**AGD9 – Probable ADP-ribosylation factor GTPase-activating protein AGD9, Arabidopsis thaliana [Q9FIQ0]**

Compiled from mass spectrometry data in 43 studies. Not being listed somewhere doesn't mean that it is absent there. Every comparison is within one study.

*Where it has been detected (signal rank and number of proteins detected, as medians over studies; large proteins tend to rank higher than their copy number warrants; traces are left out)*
- cell suspension culture — no. 1300 of 4800 (1 study)
- root — no. 1700 of 7100 (4 studies, 1100 to 2800)
- dry seed — no. 1100 of 2800 (1 study)
- whole plant — no. 1500 of 4600 (5 studies, 1300 to 2700)
- seedling — no. 1500 of 4200 (14 studies, middle half 880 to 2000)
- seed — no. 2200 of 7800 (1 study)
- rosette — no. 1700 of 4000 (2 studies, 1400 to 2000)
- mature pollen — no. 1800 of 3700 (1 study)
- leaf — no. 1600 of 3000 (7 studies, 930 to 2500)
- cultured cells — no. 1900 of 3500 (3 studies, 1600 to 3500)
- shoot — no. 2100 of 4400 (5 studies, 820 to 4100)
- leaf epidermis (Arabidopsis thaliana with Fusarium graminearum) — no. 2200 of 3600 (1 study)

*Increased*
- Cvi-0 vs Col-0, imbibed seeds, polysomal fraction, in seeds of Arabidopsis thaliana accession Cvi-0 vs seeds of Arabidopsis thaliana accession Col-0: 3× (n=3)
- nitrogen starvation vs control with nitrogen, in Arabidopsis thaliana Col-0 plants: 1.7× (n=4)

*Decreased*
- imbibed (48 h) vs freshly harvested seeds, polysomal fraction, in seeds of Arabidopsis thaliana accession Col-0: 3.7× (n=3)
- carbon starvation vs control with carbon, in atg5 knockout, in Arabidopsis thaliana plants: 1.6× (n=4)
- carbon starvation vs control with carbon, in atg7 knockout, in Arabidopsis thaliana plants: 1.8× (n=4)
- carbon starvation vs control with carbon, in atg8 nine-gene mutant, in Arabidopsis thaliana plants: 1.9× (n=4)

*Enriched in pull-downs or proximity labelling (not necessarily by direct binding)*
- nuclear TurboID-YFP-NLS vs wild type, both with 50 µM biotin for 3 h, in streptavidin pull-downs from 5-day-old Arabidopsis thaliana seedlings: quantified only in nuclear TbID 3 h (n=3)
- BIN2-YFP-TurboID vs YFP-YFP-TurboID proximity labeling, in transgenic Arabidopsis thaliana seedlings expressing TurboID fusions, grown 16 days on 14N or 15N medium: 5.9× (n=2)